EthanolaminePhosphoTransferase 1 homolog (CELE_F54D7.2) in Caenorhabditis elegans

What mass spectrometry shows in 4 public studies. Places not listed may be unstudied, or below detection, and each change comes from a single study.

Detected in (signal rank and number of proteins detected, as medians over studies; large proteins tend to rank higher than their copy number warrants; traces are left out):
* whole body  no. 1600 of 5100 (3 studies, 1500 to 1800)

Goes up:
* day 15 vs day 1 of adulthood, wild type [whole adult C. elegans worms]: 2.4× (n=4)

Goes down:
* UV-B (60 mJ/cm2, 6 h) vs mock treatment [whole L1 larvae of Caenorhabditis elegans lin-52(n771) mutants]: 1.8× (n=5)
* daf-2(e1370) vs wild type, both at day 15 of adulthood [whole adult C. elegans worms]: 2.2× (n=4)
* ncl-1 RNAi vs control RNAi at adult day 2 [whole adult Caenorhabditis elegans worms fed E. coli HT115]: 1.6× (n=5)